== Akkermansia muciniphila Large ribosomal subunit protein bL25 (rplY) ==

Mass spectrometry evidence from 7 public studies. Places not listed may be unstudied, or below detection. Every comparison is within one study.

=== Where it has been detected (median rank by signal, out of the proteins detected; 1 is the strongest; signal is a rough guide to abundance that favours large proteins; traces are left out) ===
cultured cells [no. 140 of 1400 (5 studies, 32 to 790)]
feces (Mus musculus with Bacteroides caecimuris with Akkermansia muciniphila) [no. 630 of 3900 (1 study)]

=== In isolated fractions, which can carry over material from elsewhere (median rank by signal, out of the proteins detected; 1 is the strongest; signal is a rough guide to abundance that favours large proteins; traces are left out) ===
cultured cells, EV-free supernatant [no. 10 of 1000 (1 study)]
cultured cells, extracellular vesicles [no. 180 of 1400 (2 studies, 8 to 350)]

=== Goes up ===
feces of gnotobiotic mice colonized with Bacteroides caecimuris; added Akkermansia muciniphila vs Bacteroides caecimuris alone, in control mice: quantified only in wild type, +Akkermansia (n=6)
feces of gnotobiotic mice colonized with Bacteroides caecimuris; added Akkermansia muciniphila vs Bacteroides caecimuris alone, in Hsp60-deleted mice: quantified only in Hsp60 deletion, +Akkermansia (n=6)

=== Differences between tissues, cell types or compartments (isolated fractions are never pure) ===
secreted fractions of Akkermansia muciniphila culture medium; extracellular vesicles vs EV-free supernatant: 2x lower (n=3)